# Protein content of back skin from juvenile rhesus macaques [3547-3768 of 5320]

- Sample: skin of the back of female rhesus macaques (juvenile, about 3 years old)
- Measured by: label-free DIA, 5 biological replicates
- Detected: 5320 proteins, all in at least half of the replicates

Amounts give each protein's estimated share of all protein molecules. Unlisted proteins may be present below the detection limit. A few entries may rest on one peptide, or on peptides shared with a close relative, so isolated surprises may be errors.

Id	Protein	Share (ppm)	Detected in
EGK_19777	ATP-dependent RNA helicase SUPV3L1, mitochondrial	8.1	5/5
SNX4	Sorting nexin-4	8.1	5/5
PHLDB1	Pleckstrin homology-like domain family B member 1	8.1	5/5
CLASP2	CLIP-associating protein 1	8.1	5/5
A0A1D5RGR6		8.1	5/5
PDK3	Protein-serine/threonine kinase	8.1	5/5
SRPRA	Signal recognition particle receptor subunit alpha	8.1	5/5
HMOX1	Heme oxygenase 1	8.1	5/5
C14H11orf98	Integrator complex subunit 5	8.1	5/5
A0A1D5QNH0		8.1	5/5
A0A1D5Q7F3		8.1	4/5
RGN	Regucalcin	8.1	5/5
ZNF683	Crystallin beta-gamma domain containing 2	8	5/5
F7CZD6		8	4/5
EFHD2	EF-hand domain family member D2	8	5/5
AP1M2	AP-1 complex subunit mu-2	8	5/5
PARD3	Partitioning defective 3 homolog	8	5/5
OSBPL3	Oxysterol-binding protein	8	5/5
F6YPE2		8	5/5
DAP	Death-associated protein 1	8	4/5
IPO8	Importin 8	8	5/5
RUFY1	RUN and FYVE domain-containing protein 1	8	4/5
SLK	non-specific serine/threonine protein kinase	8	5/5
ARIH1	E3 ubiquitin-protein ligase ARIH1	8	5/5
LARP4B	La ribonucleoprotein 4B	8	5/5
PRKAG1	5'-AMP-activated protein kinase subunit gamma-1	8	5/5
ARAF	non-specific serine/threonine protein kinase	8	5/5
F6RJP2		8	4/5
DENND10	DENN domain containing 10	8	5/5
EGK_11058	NADP-retinol dehydrogenase	8	5/5
MRPS25	Small ribosomal subunit protein mS25	8	5/5
SGSM2	Small G protein signaling modulator 2	8	4/5
EGK_01715	Specifically androgen-regulated gene protein	8	4/5
ZBED1	Polyprenol dehydrogenase	8	4/5
TWSG1	Twisted gastrulation BMP signaling modulator 1	7.9	4/5
TRIP10	Thyroid hormone receptor interactor 10	7.9	5/5
NAA25	N-alpha-acetyltransferase 25, NatB auxiliary subunit	7.9	5/5
EGK_18699	Mitochondrial peptide methionine sulfoxide reductase	7.9	5/5
FKBP7	peptidylprolyl isomerase	7.9	5/5
CCS	Copper chaperone for superoxide dismutase	7.9	5/5
LDHD	Probable D-lactate dehydrogenase, mitochondrial	7.9	3/5
VPS28	Vacuolar protein sorting-associated protein 28 homolog	7.9	5/5
GANC	Glucosidase alpha, neutral C	7.9	5/5
ITLN1	Intelectin 1	7.9	4/5
H9H3U9	Uncharacterized protein	7.9	4/5
THOC6	THO complex subunit 6	7.9	5/5
TAF7	Transcription initiation factor TFIID subunit 7	7.9	4/5
EGK_09554	EMILIN-2	7.9	5/5
MMS19	MMS19 nucleotide excision repair protein	7.9	5/5
LTF	Lactotransferrin	7.9	5/5
ANO10	Anoctamin	7.9	4/5
F7EKX4		7.8	5/5
F7G2K5		7.8	5/5
A0A1D5RC87	TXLNGX	7.8	4/5
COASY	Bifunctional coenzyme A synthase	7.8	5/5
EGK_17403	Calpain-3	7.8	3/5
A0A1D5QLA4		7.8	3/5
MAP2K2	Dual specificity mitogen-activated protein kinase kinase 2	7.8	5/5
KIAA1671	KIAA1671	7.8	3/5
F6W422		7.8	5/5
CLINT1	Clathrin interactor 1	7.8	5/5
EGK_05431	U3 small nucleolar ribonucleoprotein protein MPP10	7.8	5/5
SPATS2L	SPATS2-like protein isoform a	7.8	3/5
G7MZM7		7.8	5/5
A0A1D5Q150		7.8	4/5
F6QLX6		7.8	3/5
SYMPK	Symplekin	7.8	5/5
MRPL13	Large ribosomal subunit protein uL13m	7.8	5/5
A0A1D5QBM6		7.8	3/5
POGLUT1	Protein O-glucosyltransferase 1	7.8	4/5
ERBIN	Erbin	7.8	5/5
F7HKB4		7.8	5/5
A0A1D5QD13		7.8	3/5
LOC717946	U8 snoRNA-decapping enzyme	7.8	5/5
EIF2AK2	Interferon-induced, double-stranded RNA-activated protein kinase	7.8	5/5
VPS51	Vacuolar protein sorting-associated protein 51 homolog	7.8	4/5
EGK_21572	Di-N-acetylchitobiase	7.7	5/5
A0A1D5QU54		7.7	5/5
LEMD3	Inner nuclear membrane protein Man1	7.7	5/5
A0A1D5Q9Q0		7.7	5/5
CARMIL1	Capping protein regulator and myosin 1 linker 1	7.7	5/5
MIDEAS	Mitotic deacetylase associated SANT domain protein	7.7	5/5
DNAJC10	DnaJ homolog subfamily C member 10	7.7	5/5
NOP58	Nucleolar protein 58	7.7	5/5
YLPM1	YLP motif-containing protein 1	7.7	4/5
LACTB	Serine beta-lactamase-like protein LACTB, mitochondrial	7.7	5/5
A0A1D5QLD1		7.7	5/5
AUH	AU RNA binding methylglutaconyl-CoA hydratase	7.7	5/5
A0A1D5Q8Z2		7.7	4/5
OTUD6B	ubiquitinyl hydrolase 1	7.7	5/5
STRIP1	Striatin-interacting protein 1	7.7	5/5
TIMP1	Metalloproteinase inhibitor 1	7.7	5/5
EGK_00225	Serine/threonine-protein kinase mTOR	7.7	4/5
ARMCX1	Armadillo repeat containing X-linked 1	7.7	3/5
N6AMT2	EEF1A lysine methyltransferase 1	7.7	4/5
ZC3H4	Zinc finger CCCH domain-containing protein 4	7.7	5/5
A0A1D5Q453		7.7	5/5
SYNC	Syncoilin, intermediate filament protein	7.7	5/5
EGK_19765	small monomeric GTPase	7.7	5/5
SPTB	Spectrin beta chain	7.6	5/5
SEC62	Translocation protein SEC62	7.6	4/5
EGK_03515	Tyrosine--tRNA ligase	7.6	4/5
SPART	Spartin	7.6	5/5
AOX1	aldehyde oxidase	7.6	5/5
MAGED2	MAGE family member D2	7.6	5/5
CDCP1	CUB domain containing protein 1	7.6	5/5
ZFR	Zinc finger RNA-binding protein	7.6	5/5
LSM6	U6 snRNA-associated Sm-like protein LSm6	7.6	3/5
MED29	Mediator of RNA polymerase II transcription subunit 29	7.6	5/5
RBFOX1	RNA binding protein fox-1 homolog 1	7.6	3/5
EGK_02838	Ig-like domain-containing protein	7.6	3/5
PLEKHF2	Pleckstrin homology domain-containing family F member 2	7.6	5/5
RHOG	Rho-related GTP-binding protein RhoG	7.6	4/5
FAF1	Fas associated factor 1	7.6	5/5
CEP170B	Centrosomal protein 170B	7.6	5/5
TRMT1	tRNA (guanine(26)-N(2))-dimethyltransferase	7.6	5/5
F6WB73		7.6	4/5
AHCTF1	AT-hook containing transcription factor 1	7.6	5/5
COMMD10	COMM domain containing 10	7.6	5/5
A0A1D5QZS0		7.6	4/5
A0A1D5R0S2		7.6	5/5
EPHA4	receptor protein-tyrosine kinase	7.6	3/5
CHERP	Calcium homeostasis endoplasmic reticulum protein	7.6	5/5
ASPSCR1	Tether containing UBX domain for GLUT4	7.6	5/5
JUNB	Transcription factor JunB	7.6	5/5
A0A1D5R6V8		7.5	5/5
CC2D1B	Coiled-coil and C2 domain-containing protein 1B	7.5	5/5
ADIC	Complement C1q subcomponent subunit A	7.5	3/5
F7HRB8		7.5	5/5
A0A1D5R216		7.5	5/5
RPTOR	Regulatory-associated protein of mTOR	7.5	5/5
TNFAIP2	Tumor necrosis factor alpha-induced protein 2	7.5	5/5
SFXN4	Sideroflexin 4	7.5	5/5
NOB1	RNA-binding protein NOB1	7.5	3/5
F7HEK8		7.5	4/5
STXBP2	Syntaxin binding protein 2	7.5	5/5
TBC1D5	TBC1 domain family member 5	7.5	5/5
A0A1D5RGV1		7.5	5/5
MRPS27	Small ribosomal subunit protein mS27	7.5	5/5
SKIC3	Superkiller complex protein 3	7.5	5/5
SF3B6	Splicing factor 3B subunit 6	7.5	5/5
F7G7E5		7.5	4/5
AGPS	Alkylglycerone-phosphate synthase	7.5	4/5
MTMR10	Myotubularin-related protein 10	7.5	3/5
EARS2	Nondiscriminating glutamyl-tRNA synthetase EARS2, mitochondrial	7.5	5/5
PPP1R14C	Protein phosphatase 1 regulatory subunit 14	7.5	5/5
DIS3	Exosome complex exonuclease RRP44	7.5	5/5
LBR	Delta(14)-sterol reductase LBR	7.5	5/5
KRT4	Keratin 4	7.5	4/5
F7HGX9		7.5	5/5
F6WGX8		7.5	5/5
EGK_00294	Protein-arginine deiminase	7.4	5/5
LRRFIP1	LRR binding FLII interacting protein 1	7.4	5/5
NHERF1	Na(+)/H(+) exchange regulatory cofactor NHE-RF1	7.4	5/5
EGK_12814	Copine-2	7.4	5/5
ATG5	Autophagy protein 5	7.4	5/5
GIT2	GIT ArfGAP 2	7.4	5/5
OGT	UDP-N-acetylglucosamine--peptide N-acetylglucosaminyltransferase 110 kDa subunit	7.4	5/5
EGK_14054	Protein phosphatase 1 regulatory subunit 3A	7.4	4/5
EBNA1BP2	rRNA-processing protein EBP2	7.4	5/5
A8CZ27	Coagulation factor IX	7.4	4/5
F6V343		7.4	4/5
C12H2orf76	Chromosome 12 C2orf76 homolog	7.4	5/5
STK38	non-specific serine/threonine protein kinase	7.4	5/5
COMMD9	COMM domain containing 9	7.4	4/5
PTPRF	Receptor-type tyrosine-protein phosphatase F	7.4	5/5
KPNA2	Importin subunit alpha	7.4	5/5
A0A1D5QK71		7.4	5/5
EGK_19960	Pyridine nucleotide-disulfide oxidoreductase domain-containing protein 2	7.4	4/5
IRF2BP1	Interferon regulatory factor 2-binding protein 1	7.4	5/5
WWTR1	WW domain containing transcription regulator 1	7.4	3/5
GART	Trifunctional purine biosynthetic protein adenosine-3	7.4	5/5
IPO9	Importin 9	7.4	5/5
A0A1D5Q4H9		7.3	5/5
HSPB3	Heat shock protein beta-3	7.3	3/5
SCRN3	Secernin 3	7.3	4/5
A0A1D5R2U1		7.3	5/5
RABGEF1	Rab5 GDP/GTP exchange factor	7.3	5/5
A0A1D5REJ0		7.3	5/5
A0A1D5QWJ3		7.3	5/5
STAB1	Stabilin-1	7.3	5/5
FSTL1	Follistatin-related protein 1	7.3	4/5
ELMOD2	ELMO domain containing 2	7.3	4/5
F7H436		7.3	4/5
PRCC	Proline rich mitotic checkpoint control factor	7.3	5/5
A0N065	Coagulation factor X	7.3	5/5
ASCC3	Activating signal cointegrator 1 complex subunit 3	7.3	5/5
A0A1D5R2V6		7.3	5/5
F7H3Z3		7.3	5/5
TIMM22	Mitochondrial import inner membrane translocase subunit TIM22	7.3	4/5
A0A1D5Q263		7.3	3/5
RABGAP1	Rab GTPase-activating protein 1	7.3	4/5
BCO1	Beta-carotene oxygenase 1	7.3	5/5
TP53BP1	TP53-binding protein 1	7.3	5/5
KLK5	Kallikrein related peptidase 5	7.3	5/5
FAM120B	Constitutive coactivator of peroxisome proliferator-activated receptor gamma	7.3	5/5
BUD31	Protein BUD31 homolog	7.3	5/5
MORC3	MORC family CW-type zinc finger 3	7.3	5/5
EPB41	Protein 4.1	7.3	5/5
RPS6KA4	non-specific serine/threonine protein kinase	7.2	5/5
LOC714514	Complement C3	7.2	5/5
A0A1D5QF89		7.2	4/5
DHX29	ATP-dependent RNA helicase DHX29	7.2	4/5
TRAM1	Translocating chain-associated membrane protein	7.2	4/5
F6U8Z4		7.2	5/5
PIR	Pirin	7.2	5/5
PIP5K1C	Phosphatidylinositol-4-phosphate 5-kinase type 1 gamma	7.2	3/5
PPFIBP2	PPFIA binding protein 2	7.2	5/5
EGK_08490	Ubiquitin-conjugating enzyme E2 Z	7.2	4/5
ELP5	Elongator complex protein 5	7.2	3/5
LOC720345	Gamma-glutamyltransferase 5	7.2	5/5
CAMK1D	calcium/calmodulin-dependent protein kinase	7.2	5/5
GPLD1	Phosphatidylinositol-glycan-specific phospholipase D	7.2	5/5
A0A1D5RJM4		7.2	5/5
A0A1D5RJ26		7.2	5/5
A0A1D5RK01		7.2	5/5
DIAPH1	Protein diaphanous homolog 1	7.2	5/5
HTATSF1	17S U2 SnRNP complex component HTATSF1	7.2	4/5
CLIP2	CAP-Gly domain containing linker protein 2	7.2	3/5
PHLDB2	Pleckstrin homology like domain family B member 2	7.2	4/5
A0A1D5QZU9		7.2	5/5
A0A1D5R3X8		7.2	5/5